== MIF (Macrophage migration inhibitory factor) in Homo sapiens (entries 1 to 248 of 1242) ==

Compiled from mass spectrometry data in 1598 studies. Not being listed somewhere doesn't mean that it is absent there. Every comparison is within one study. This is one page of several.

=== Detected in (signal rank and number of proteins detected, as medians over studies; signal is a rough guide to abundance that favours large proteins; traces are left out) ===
MEG-01 cells; rank 4 of 7300 (2 studies, 2 to 7)
LP-1 cells; rank 5 of 8100 (1 study)
OPM-2 cells; rank 5 of 8100 (1 study)
VL-17A cells; rank 5 of 6100 (1 study)
cultured adipocytes; rank 5 of 6000 (1 study)
jejunal enteroids; rank 6 of 6700 (1 study)
MDA-MB-415 cells; rank 6 of 4000 (1 study)
liver endothelial cells; rank 9 of 8400 (1 study)
blood outgrowth endothelial cells; rank 10 of 8300 (1 study)
cardiac endothelial cells; rank 11 of 8400 (1 study)
HCC1937 cells; rank 8 of 4100 (1 study)
lung endothelial cells; rank 12 of 8500 (1 study)
endothelial colony forming cells; rank 12 of 8300 (1 study)
diffuse intrinsic pontine glioma cells; rank 7 of 2600 (1 study)
HEL cells; rank 11 of 5500 (1 study)
brain endothelial cells; rank 14 of 8500 (1 study)
teratoma; rank 9 of 3400 (1 study)
hESC-derived organoids; rank 14 of 7200 (1 study)
CaOV3 cells; rank 12 of 5000 (1 study)
kidney endothelial cells; rank 16 of 8500 (1 study)
skin tumor; rank 14 of 6500 (1 study)
HEK293 Flp-In cells; rank 16 of 8400 (1 study)
HEK293A cells; rank 12 of 4400 (1 study)
iPSC-derived dopaminergic neurons; rank 17 of 8800 (1 study)
double-positive cells; rank 15 of 5800 (1 study)
neurons; rank 16 of 5800 (1 study)
Flp-In 293 cells; rank 19 of 7700 (1 study)
HD-MB03 cells; rank 15 of 4300 (2 studies, 11 to 19)
MFM223 and MDA-MB-231 cells; rank 19 of 6900 (1 study)
iPSC-derived neural stem cells (Homo sapiens with Dengue virus); rank 9 of 1500 (1 study)
choroid plexus organoids; rank 21 of 6300 (1 study)
intestinal organoid monolayers (Homo sapiens with microbial community); rank 22 of 6300 (1 study)
jejunal mucosa; rank 23 of 6400 (1 study)
QBI-293 cells; rank 25 of 7000 (1 study)
articular chondrocytes; rank 28 of 7200 (1 study)
SK-BR-3 cells; rank 25 of 5600 (3 studies, 16 to 830)
iPSC-derived neural stem cells; rank 13 of 1500 (1 study)
Huh7 xenograft tumor (Homo sapiens with Mus musculus); rank 23 of 4400 (1 study)
lung adenocarcinoma cells; rank 27 of 5600 (3 studies, 23 to 57)
SK-N-BE(2)-C cells; rank 25 of 4700 (1 study)
colon cancer cells; rank 29 of 6100 (1 study)
KURAMOCHI cells; rank 28 of 5100 (1 study)
rectal cancer; rank 25 of 4000 (1 study)
DU145 cells; rank 32 of 6200 (2 studies, 21 to 42)
H441 cells; rank 35 of 7600 (3 studies, 11 to 280)
telencephalic organoids; rank 31 of 5900 (1 study)
SK-MEL-2 cells; rank 33 of 6600 (1 study)
intervertebral disc; rank 16 of 1400 (1 study)
OV81.2 cells; rank 38 of 7200 (1 study)
IGROV1 cells; rank 33 of 5200 (1 study)
cholangiocytes; rank 40 of 7500 (1 study)
HSC-6 cells; rank 27 of 3200 (1 study)
iPSC-derived midbrain dopaminergic neurons; rank 40 of 6800 (2 studies, 6 to 73)
iPSC-derived midbrain progenitor cells; rank 40 of 6700 (1 study)
OVSAHO cells; rank 35 of 5000 (1 study)
skin organoid epidermis; rank 42 of 7100 (1 study)
dermal interstitial fluid; rank 18 of 1300 (1 study)
SK-MEL-147 cells; rank 45 of 8000 (1 study)
pluripotent stem cells; rank 38 of 5600 (1 study)
amygdala; rank 21 of 1700 (1 study)
NIH:OVCAR-3 cells; rank 38 of 4900 (1 study)
iPSC-derived cardiomyocyte differentiation culture; rank 36 of 4400 (1 study)
HMC3 cells; rank 50 of 8100 (2 studies, 10 to 89)
H1299 cells; rank 42 of 5900 (2 studies, 19 to 66)
HMEC-1 cells; rank 32 of 3300 (1 study)
motor cortex; rank 31 of 3000 (1 study)
anterior lens capsule; rank 43 of 5500 (1 study)
143B cells; rank 40 of 4500 (1 study)
mobilized peripheral blood CD34+ cells; rank 55 of 8300 (1 study)
BE(2)-C cells; rank 45 of 5400 (2 studies, 13 to 77)
iPSC-derived neural stem cells (Homo sapiens with Zika virus); rank 24 of 1500 (1 study)
brain organoids (Homo sapiens with Oropouche virus); rank 45 of 5200 (1 study)
gingival fibroblasts (Homo sapiens with Human alphaherpesvirus 1); rank 45 of 5200 (1 study)
A2780 cells; rank 50 of 6100 (4 studies, 22 to 75)
MM.1S cells; rank 48 of 5600 (8 studies, middle half 19 to 300)
OMM2.5 cells; rank 38 of 3400 (1 study)
B-ALL cells; rank 29 of 1800 (1 study)
alveolar type 2 epithelial cells; rank 36 of 2600 (1 study)
epidermis of skin equivalent; rank 43 of 3700 (1 study)
NCI-H2030 cells; rank 54 of 5600 (2 studies, 39 to 69)
RPMI-8226 cells; rank 52 of 4900 (3 studies, 21 to 1200)
AC16 cells; rank 64 of 6500 (2 studies, 32 to 95)
KKU-100 cells; rank 9 of 130 (1 study)
cardiac microtissue; rank 46 of 3300 (1 study)
leukemic stem/progenitor cells; rank 71 of 7800 (1 study)
neuroepithelial stem cells; rank 48 of 3200 (1 study)
kidney organoids; rank 52 of 3800 (2 studies, 18 to 87)
SK-MEL-239 cells; rank 58 of 4700 (1 study)
amnion; rank 39 of 2100 (1 study)
induced neurons; rank 65 of 5900 (5 studies, 11 to 3400)
semen; rank 30 of 1300 (2 studies, 29 to 32)
neural progenitor cells; rank 67 of 5700 (5 studies, 12 to 700)
AGS cells; rank 65 of 5300 (3 studies, 52 to 250)
liver metastasis; rank 78 of 7000 (1 study)
epithelial cells; rank 50 of 2900 (1 study)
MNT-1 cells; rank 72 of 5800 (2 studies, 30 to 120)
MD55A3 cells; rank 84 of 7700 (1 study)
amniotic fluid cells; rank 50 of 2700 (1 study)
carotid artery; rank 34 of 1300 (2 studies, 7 to 62)
bone marrow mesenchymal progenitor cells; rank 59 of 3500 (1 study)
neural stem cells; rank 94 of 8400 (2 studies, 61 to 130)
intervertebral disc (Homo sapiens with Mycobacterium tuberculosis); rank 38 of 1400 (1 study)
BLM cells; rank 91 of 7700 (1 study)
seminal plasma; rank 29 of 780 (1 study)
HEK293T cells (Homo sapiens with Severe acute respiratory syndrome coronavirus 2); rank 76 of 5200 (1 study)
LN-18 cells; rank 50 of 2300 (1 study)
head and neck squamous cell carcinoma tumor; rank 100 of 9200 (1 study)
Merkel cell carcinoma xenograft tumor (Homo sapiens with Mus musculus); rank 110 of 11000 (1 study)
ES-2 cells; rank 74 of 4800 (1 study)
OCI-AML3 cells; rank 72 of 4300 (3 studies, 49 to 320)
astrocytes; rank 70 of 4000 (3 studies, 18 to 2400)
LOUCY cells; rank 68 of 3600 (1 study)
SUP-T1 cells; rank 60 of 2700 (2 studies, 36 to 85)
COR-L24 cells; rank 110 of 8500 (1 study)
A375R cells; rank 89 of 5600 (1 study)
P12-ICHIKAWA cells; rank 69 of 3300 (1 study)
PeTa cells; rank 73 of 3700 (1 study)
adrenal medulla; rank 60 of 2400 (1 study)
Ramos cells; rank 83 of 4500 (5 studies, 18 to 140)
H1975 cells; rank 68 of 3000 (1 study)
QH cells; rank 75 of 3500 (1 study)
IMR-32 cells; rank 71 of 3200 (1 study)
LPS141 cells; rank 100 of 6600 (1 study)
OVCAR-3 cells; rank 110 of 7300 (3 studies, 100 to 170)
OVCAR-8 cells; rank 100 of 6000 (3 studies, 72 to 770)
brainstem organoids; rank 71 of 3000 (1 study)
Ewing sarcoma cells; rank 110 of 7300 (1 study)
brain microvascular endothelial cells; rank 91 of 4900 (5 studies, 80 to 600)
cardiac organoids; rank 98 of 5200 (2 studies, 77 to 120)
intestine; rank 66 of 2400 (2 studies, 21 to 110)
lentoid bodies; rank 130 of 8700 (1 study)
AMO-1 cells; rank 86 of 3900 (2 studies, 22 to 150)
high-grade glioma; rank 81 of 3500 (2 studies, 38 to 120)
aortic valve; rank 87 of 3800 (1 study)
A549-ACE2 cells (Homo sapiens with Severe acute respiratory syndrome-related coronavirus); rank 110 of 5700 (1 study)
Caki-2 cells; rank 82 of 3300 (1 study)
HepG2 cells; rank 110 of 5700 (22 studies, middle half 66 to 340)
ovary; rank 86 of 3600 (2 studies, 71 to 100)
C3A cells; rank 85 of 3400 (1 study)
cerebral organoids; rank 110 of 5400 (9 studies, middle half 20 to 660)
ALL-SIL cells; rank 84 of 3300 (1 study)
Huh-7 Lunet cells; rank 76 of 2700 (1 study)
appendix; rank 66 of 2000 (1 study)
SCC-25 cells; rank 84 of 3300 (1 study)
WaGa cells (Homo sapiens with Merkel cell polyomavirus); rank 96 of 4200 (1 study)
MCF7 cells; rank 99 of 4400 (34 studies, middle half 25 to 730)
HPB-ALL cells; rank 85 of 3200 (1 study)
HAP1 cells; rank 130 of 7000 (11 studies, middle half 48 to 620)
EGI-1 cells; rank 120 of 5800 (1 study)
HEK293T cells; rank 100 of 4700 (48 studies, middle half 34 to 330)
SK-HEP-1 cells; rank 93 of 3600 (1 study)
adrenal gland; rank 120 of 6300 (3 studies, 39 to 850)
melanoma; rank 130 of 7300 (3 studies, 4 to 780)
MKL-1 cells (Homo sapiens with Merkel cell polyomavirus); rank 98 of 3900 (1 study)
T47D cells; rank 100 of 4300 (8 studies, middle half 70 to 730)
PEER cells; rank 92 of 3400 (1 study)
patient-derived tumoroids; rank 130 of 6600 (1 study)
HEK293 cells; rank 120 of 5500 (51 studies, middle half 34 to 270)
organotypic epidermis; rank 130 of 6700 (1 study)
Jurkat cells; rank 120 of 5900 (18 studies, middle half 22 to 260)
BJ-5ta cells; rank 130 of 6400 (1 study)
SH-SY5Y cells; rank 130 of 7000 (13 studies, middle half 85 to 450)
MV4-11 cells; rank 130 of 6300 (6 studies, 41 to 370)
tonsil; rank 98 of 3600 (2 studies, 44 to 150)
HepaRG cells; rank 77 of 2200 (3 studies, 36 to 170)
cerebral cortex; rank 110 of 4600 (6 studies, 67 to 970)
HGEK-16 gingival keratinocytes (Homo sapiens with Aggregatibacter aphrophilus); rank 95 of 3300 (1 study)
EA.hy926 cells; rank 150 of 7900 (2 studies, 52 to 240)
medulla oblongata; rank 90 of 2900 (1 study)
pancreatic cancer cell lines; rank 99 of 3500 (1 study)
EBC-1 cells; rank 120 of 5000 (2 studies, 69 to 170)
ReN-derived astrocytes; rank 81 of 2300 (1 study)
paraganglioma; rank 100 of 3500 (1 study)
PANC-1 and stellate cell co-culture; rank 80 of 2200 (1 study)
LM3 cells; rank 120 of 5300 (1 study)
jejunal enterocytes; rank 130 of 6200 (1 study)
HGEK-16 gingival keratinocytes (Homo sapiens with Aggregatibacter aphrophilus with Aggregatibacter actinomycetemcomitans); rank 100 of 3300 (1 study)
CCRF-CEM cells; rank 110 of 3600 (1 study)
endometrium; rank 110 of 4000 (1 study)
HSB-2 cells; rank 100 of 3300 (1 study)
HGEK-16 gingival keratinocytes (Homo sapiens with Aggregatibacter actinomycetemcomitans); rank 100 of 3300 (1 study)
SK-N-BE(2) cells; rank 140 of 6600 (2 studies, 10 to 280)
induced hepatocytes; rank 140 of 5900 (1 study)
PEO1 cells; rank 140 of 6300 (1 study)
Burkitt lymphoma tumor; rank 120 of 4900 (1 study)
H1944 cells; rank 93 of 2700 (1 study)
pancreatic ductal adenocarcinoma xenograft (Homo sapiens with Mus musculus); rank 96 of 2800 (1 study)
A549-ACE2 cells; rank 140 of 5400 (2 studies, 100 to 170)
H4 cells; rank 130 of 5100 (1 study)
brainstem; rank 120 of 4000 (1 study)
lung microvascular endothelial cells; rank 130 of 4600 (1 study)
AML cells; rank 140 of 5800 (4 studies, 20 to 2700)
ovarian tumor; rank 160 of 7300 (3 studies, 96 to 660)
bone marrow leukemic blasts; rank 89 of 2200 (1 study)
granulosa cells; rank 120 of 4000 (4 studies, 4 to 730)
CD8+ CAR-T cells; rank 160 of 6400 (1 study)
air-liquid interface bronchial epithelial cultures (Homo sapiens with Rhinovirus C); rank 85 of 1900 (1 study)
dentate gyrus; rank 140 of 4900 (1 study)
middle temporal gyrus; rank 110 of 3200 (1 study)
PSN1 cells; rank 180 of 8900 (1 study)
RD cells; rank 170 of 7700 (2 studies, 120 to 220)
peripheral blood leukocytes; rank 120 of 4100 (1 study)
LS174T cells; rank 140 of 4700 (2 studies, 43 to 230)
gastric tumor tissue; rank 76 of 1500 (1 study)
olfactory neuroepithelial cells; rank 110 of 2900 (1 study)
NT2 cells; rank 160 of 6100 (2 studies, 120 to 190)
KGN cells; rank 130 of 4100 (3 studies, 82 to 710)
MCF10A cells; rank 150 of 5600 (9 studies, middle half 120 to 200)
92-1 cells; rank 110 of 2900 (1 study)
anus; rank 100 of 2600 (1 study)
differentiated neurons; rank 110 of 3200 (1 study)
retinal pigment epithelium; rank 170 of 7100 (1 study)
adipose-derived stem cells; rank 110 of 3100 (1 study)
aortic smooth muscle cells; rank 150 of 5300 (1 study)
gastric tumor stroma; rank 80 of 1500 (1 study)
iPSC-derived macrophages; rank 150 of 5300 (3 studies, 48 to 650)
lens; rank 60 of 880 (2 studies, 32 to 89)
prostate cancer organoids; rank 170 of 7100 (1 study)
A549-ACE2 cells (Homo sapiens with Severe acute respiratory syndrome coronavirus 2); rank 150 of 5400 (2 studies, 120 to 180)
HBEC3-KT cells; rank 140 of 4600 (1 study)
kidney tubules; rank 140 of 5000 (1 study)
BT40 cells; rank 140 of 4600 (1 study)
SK-OV-3 cells; rank 120 of 3400 (6 studies, 17 to 820)
PANC-1 cells; rank 150 of 5300 (9 studies, middle half 72 to 250)
HT-29 cells; rank 190 of 8300 (4 studies, 34 to 380)
gastric tumor tissue immune cells; rank 86 of 1600 (1 study)
sensorimotor cortex; rank 120 of 3200 (1 study)
femoral artery; rank 130 of 3600 (1 study)
brain; rank 130 of 3800 (5 studies, 55 to 710)
keratinocytes; rank 140 of 4100 (4 studies, 33 to 1200)
LUHMES cells; rank 150 of 4700 (2 studies, 7 to 290)
MOLT-16 cells; rank 130 of 3400 (1 study)
MOLM-13 cells; rank 150 of 4800 (4 studies, 5 to 280)
C1R cells; rank 100 of 2200 (1 study)
thyroid gland; rank 140 of 4000 (3 studies, 96 to 420)
HPDE cells; rank 110 of 2500 (1 study)
tumor interstitial fluid; rank 82 of 1400 (2 studies, 29 to 140)
IMR-90 cells; rank 190 of 7500 (1 study)
HGEK-16 gingival keratinocytes; rank 120 of 3100 (1 study)
induced pluripotent stem cells; rank 190 of 7200 (19 studies, middle half 86 to 770)
oral squamous cell carcinoma; rank 150 of 4600 (1 study)
pancreatic cancer cells; rank 190 of 7000 (2 studies, 150 to 230)
RPTEC/TERT1 cells; rank 130 of 3300 (2 studies, 91 to 170)
myoblasts (Homo sapiens with Zika virus); rank 130 of 3300 (1 study)
HMy2.C1R cells; rank 200 of 7700 (1 study)
SNU-475 cells; rank 74 of 1000 (1 study)
iPSC-derived neurons; rank 190 of 6800 (6 studies, 55 to 2000)
MIA PaCa-2 cells; rank 170 of 5100 (13 studies, middle half 59 to 330)